Mouse stool metabolites after intravenous iron dextran versus saline infusion (positive-mode LC-MS)

Mice received iron dextran by retro-orbital infusion twice a week for two weeks, 50 mg of iron in total, to mimic the iron overload seen in chronically transfused patients. Controls received saline on the same schedule. Stool was collected after the last infusion and before any irradiation, so the comparison reflects iron loading alone. Excess iron can alter host redox metabolism and the gut microbial community.

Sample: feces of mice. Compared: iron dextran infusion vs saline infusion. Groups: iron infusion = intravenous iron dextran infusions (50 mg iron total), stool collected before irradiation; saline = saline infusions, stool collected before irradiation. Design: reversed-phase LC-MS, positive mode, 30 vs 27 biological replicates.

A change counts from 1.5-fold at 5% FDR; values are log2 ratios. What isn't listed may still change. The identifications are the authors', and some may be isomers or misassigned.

Of 93 compounds tested, 2 were higher and 4 lower in “iron infusion” than in “saline”.

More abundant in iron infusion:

| Molecule | Log2 ratio | Consistent replicates |
| --- | --- | --- |
| 5,6-Dihydrouracil | +1.3 | 30/30 |
| Allantoic acid | +1.0 | 30/30 |

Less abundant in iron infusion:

| Metabolite | Log2 ratio | Consistent replicates |
| --- | --- | --- |
| Indolepyruvic acid | -1.3 | 28/30 |
| CAR 12:1 | -0.7 | 23/30 |
| N-Succinyl-glutamate 5-semialdehyde | -0.6 | 30/30 |
| 5-Hydroxyisouric acid | -0.6 | 22/30 |

Dihydrouracil, a pyrimidine breakdown product, and allantoic acid, a purine oxidation product, are higher after iron loading. Indolepyruvic acid, a tryptophan metabolite made by gut bacteria, is lower. Six of the 93 metabolites tested pass the test for change.